Title: PE 18:0_20:3

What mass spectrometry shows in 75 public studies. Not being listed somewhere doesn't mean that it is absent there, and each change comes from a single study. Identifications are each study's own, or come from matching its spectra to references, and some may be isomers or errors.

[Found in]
• blood plasma (Homo sapiens) [8 studies]
• liver (Mus musculus) [7 studies]
• heart (Mus musculus) [5 studies]
• MDA-MB-231 cells (Homo sapiens) [3 studies]
• MIA PaCa-2 cells (Homo sapiens) [3 studies]
• blood plasma (Mus musculus) [3 studies]
• A549 cells (Homo sapiens) [2 studies]
• left ventricle (Homo sapiens) [2 studies]
• PANC-1 cells (Homo sapiens) [2 studies]
• Hep3B cells (Homo sapiens) [2 studies]
• brain (Mus musculus) [2 studies]
• ear skin (Mus musculus) [2 studies]
• bone marrow-derived macrophages (Mus musculus) [2 studies]
• basal ganglia (Mus musculus) [2 studies]
• cerebellum (Mus musculus) [2 studies]
• cerebral cortex (Mus musculus) [2 studies]
• hippocampus (Mus musculus) [2 studies]
• hypothalamus (Mus musculus) [2 studies]
• medulla (Mus musculus) [2 studies]
• midbrain (Mus musculus) [2 studies]
• olfactory bulb (Mus musculus) [2 studies]
• pons (Mus musculus) [2 studies]
• thalamus (Mus musculus) [2 studies]
• right ventricle (Ovis aries) [2 studies]
• skeletal muscle (Danio rerio) [1 study]
• whole body (Haemonchus contortus) [1 study]
• HEK293 cells (Homo sapiens) [1 study]
• dried blood spots (Homo sapiens) [1 study]
• blood serum (Homo sapiens) [1 study]
• K562 cells (Homo sapiens) [1 study]
• iPSC-derived cardiomyocytes (Homo sapiens) [1 study]
• tongue (Homo sapiens) [1 study]
• dedifferentiated liposarcoma cells (Homo sapiens) [1 study]
• subcutaneous adipose tissue (Homo sapiens) [1 study]
• visceral adipose tissue (Homo sapiens) [1 study]
• A549 cells (Homo sapiens with Rickettsia parkeri) [1 study]
• umbilical cord blood plasma (Homo sapiens) [1 study]
• aortic valve (Homo sapiens) [1 study]
• U2OS cells (Homo sapiens) [1 study]
• MCF-7 cells (Homo sapiens) [1 study]
• T-47D cells (Homo sapiens) [1 study]
• blood (Homo sapiens) [1 study]
• RCC4 cells (Homo sapiens) [1 study]
• HT-1080 cells (Homo sapiens) [1 study]
• adipocyte spheroids (Homo sapiens) [1 study]
• brain (Mesocricetus auratus) [1 study]
• C2C12 cells (Mus musculus) [1 study]
• adrenal gland (Mus musculus) [1 study]
• brown adipose tissue (Mus musculus) [1 study]
• eye (Mus musculus) [1 study]
• kidney (Mus musculus) [1 study]
• skeletal muscle (Mus musculus) [1 study]
• small intestine (Mus musculus) [1 study]
• testis (Mus musculus) [1 study]
• white adipose tissue (Mus musculus) [1 study]
• retina (Mus musculus) [1 study]
• embryonic fibroblasts (Mus musculus) [1 study]
• lung airways (Mus musculus) [1 study]
• lung (Mus musculus) [1 study]
• lung (Mus musculus with Mycobacterium tuberculosis) [1 study]
• inguinal adipose tissue (Mus musculus) [1 study]
• perigonadal adipose tissue (Mus musculus) [1 study]
• KPC cells (Mus musculus) [1 study]
• tumor allograft (Mus musculus) [1 study]
• bone marrow myeloid cells (Mus musculus) [1 study]
• heart ventricle (Mus musculus) [1 study]
• liver tumor (Mus musculus) [1 study]
• CD8+ T cells (Mus musculus) [1 study]
• mPDAC1 cells (Mus musculus) [1 study]
• pancreatic cancer cells (Mus musculus) [1 study]
• spleen (Myotis lucifugus) [1 study]
• spleen (Myotis lucifugus with Pseudogymnoascus destructans) [1 study]
• white adipose tissue (Myotis lucifugus) [1 study]
• blood serum (Rattus norvegicus) [1 study]
• blood plasma (Rattus norvegicus) [1 study]
• hippocampus (Rattus norvegicus) [1 study]
• gastrocnemius muscle (Rattus norvegicus) [1 study]
• heart (Rattus norvegicus) [1 study]
• kidney (Rattus norvegicus) [1 study]
• lung (Rattus norvegicus) [1 study]
• liver (Rattus norvegicus) [1 study]
• brown adipose tissue (Rattus norvegicus) [1 study]
• optic chiasm (Xenopus laevis) [1 study]
• optic tectum (Xenopus laevis) [1 study]

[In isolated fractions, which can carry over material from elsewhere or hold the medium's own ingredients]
• skeletal muscle, mitochondria (Homo sapiens) [1 study]
• heart, mitochondria (Mus musculus) [1 study]
• skeletal muscle, mitochondria (Mus musculus) [1 study]
• kidney cortex, mitochondria (Rattus norvegicus) [1 study]

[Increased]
• adrenal gland of 8-10 week old male C57BL/6J mice; Fads2 knockout vs wild type: 6.7-fold (n=3)
• blood plasma of adult male FVB/NJ mice; streptozotocin-induced diabetes (16 weeks) vs non-diabetic vehicle: 1.7-fold (n=6)
• serum from older men; diabetes vs non-diabetic controls: 2.1-fold (n=5)
• bone marrow-derived macrophages from male C57BL/6J mice; TLR4 ligand (48 h) vs untreated: 1.8-fold (n=4)
• bone marrow-derived macrophages from male C57BL/6J mice; TLR9 ligand (48 h) vs untreated: 1.5-fold (n=4)
• bone marrow-derived macrophages from male C57BL/6J mice; TLR9 ligand (48 h) vs no ligand, both preloaded with acetylated LDL: quantified only in TLR9 + AcLDL (n=4)
• bone marrow-derived macrophages differentiated in culture from C57BL/6J mice; TLR4 ligand (48 h) vs untreated: 1.6-fold (n=4)
• bone marrow-derived macrophages differentiated in culture from C57BL/6J mice; TLR7 ligand (48 h) vs untreated: 1.6-fold (n=4)
• bone marrow-derived macrophages from C57BL/6J mice; TLR4 ligand (48 h) vs untreated: 1.8-fold (n=4)
• bone marrow-derived macrophages from C57BL/6J mice, wild-type; interferon-beta vs untreated: 1.5-fold (n=4)
• bone marrow-derived macrophages from C57BL/6J mice, wild-type; TLR4 ligand vs untreated: 1.8-fold (n=4)
• bone marrow-derived macrophages from C57BL/6J mice, wild-type; TLR4 ligand plus interferon-gamma vs untreated: 1.7-fold (n=4)
• bone marrow-derived macrophages from mice; LPS plus IFNγ vs untreated: 2.1-fold (n=4)
• activated OT-I CD8+ T cells from mice expanded in culture; phosphoethanolamine (1 day) vs control medium: 2.4-fold (n=5)
• activated OT-I CD8+ T cells from mice expanded in culture; phosphoethanolamine (3 days) vs control medium: 2.4-fold (n=5)
• activated OT-I CD8+ T cells from mice expanded in culture; phosphoethanolamine (5 days) vs control medium: 2.2-fold (n=5)
• human HCT 116 colon carcinoma cells; outer layer of 3D spheroid vs 2D monolayer: 1.8-fold (n=4)
• ventricles of 26-week-old female mice; dilated cardiomyopathy vs non-transgenic, both on standard chow: 2-fold (n=8)
• ventricles of 26-week-old male mice; dilated cardiomyopathy vs non-transgenic, both on standard chow: 1.8-fold (n=7)
• human MCF-7 breast cancer cells; giredestrant (7 days) vs DMSO: 1.9-fold (n=4)
• human MCF-7 breast cancer cells; giredestrant (14 days) vs DMSO: 2.1-fold (n=4)
• human MCF-7 breast cancer cells; giredestrant (1 nM, 7 days) vs DMSO: 1.9-fold (n=4)
• human MCF-7 breast cancer cells; palbociclib (200 nM, 7 days) vs DMSO: 2-fold (n=4)
• human MCF-7 breast cancer cells; giredestrant plus palbociclib (7 days) vs DMSO: 3-fold (n=4)
• KrasG12D; Trp53-null mouse pancreatic ductal adenocarcinoma cells (mPDAC1) cultured in RPMI-1640; lipid-depleted vs lipid-replete serum, in RPMI: 2.7-fold (n=3)
• human T-47D breast cancer cells; giredestrant plus palbociclib (7 days) vs DMSO: 1.8-fold (n=4)
• testis of 8-10 week old male C57BL/6J mice; Fads2 knockout vs wild type: 5.8-fold (n=3)

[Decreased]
• eye of 8-10 week old male C57BL/6J mice; Fads2 knockout vs wild type: 2.8-fold (n=3)
• kidney of 8-10 week old male C57BL/6J mice; Fads2 knockout vs wild type: 3.5-fold (n=3)
• liver of 8-10 week old male C57BL/6J mice; Fads2 knockout vs wild type: 1.5-fold (n=3)
• human MDA-MB-231 breast cancer cells; Zeb1 stable knockdown vs shCtrl control: 1.6-fold (n=9)
• human MiaPaCa2 pancreatic cancer cells; gemcitabine-resistant vs control: 1.7-fold (n=3)
• small intestine of 8-10 week old male C57BL/6J mice; Fads2 knockout vs wild type: 2.7-fold (n=3)

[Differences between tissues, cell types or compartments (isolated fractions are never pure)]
• brain regions of 92-week-old wild-type C57BL/6N mice; cerebellum vs cerebral cortex: 1.6-fold lower (n=16)